HexCer 16:0;O3/22:6

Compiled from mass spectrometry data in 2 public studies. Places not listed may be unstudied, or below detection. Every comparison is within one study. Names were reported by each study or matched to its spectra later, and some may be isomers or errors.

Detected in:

- A375 cells (Homo sapiens); 1 study
- MIA PaCa-2 cells (Homo sapiens); 1 study

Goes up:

- vemurafenib-resistant vs parental [human A375 melanoma cells]: 2.5× (n=4)